plsC – 1-acyl-sn-glycerol-3-phosphate acyltransferase, Bacillus subtilis

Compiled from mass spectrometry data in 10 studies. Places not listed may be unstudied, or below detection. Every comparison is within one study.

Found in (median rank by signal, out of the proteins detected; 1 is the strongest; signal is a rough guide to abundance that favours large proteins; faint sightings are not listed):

cultured cells; #480 of 1700 (7 studies, 220 to 720)
pellicle biofilm; #790 of 2500 (1 study)
spores; #690 of 1500 (2 studies, 610 to 770)

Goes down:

3% ethanol (60 min) vs untreated, in Bacillus subtilis PY79 wild-type cells: 2-fold (n=3)
3% ethanol (60 min) vs untreated, in stressosome deletion strain, in Bacillus subtilis PY79 cells with clean deletion of rsbRA-rsbS and all other stressosome components: 1.7-fold (n=3)
3% ethanol (60 min) vs untreated, in rsbRA/rsbS stop-codon strain, in Bacillus subtilis PY79 cells with stop codons in rsbRA and rsbS and deletion of other stressosome components: 1.8-fold (n=3)
transition phase vs late exponential phase, wild type, in Bacillus subtilis 168 cells grown in LB: 1.5-fold (n=4)
20 h vs 8 h of biofilm growth, in pellicle biofilm of Bacillus subtilis NCIB 3610: 1.7-fold (n=3)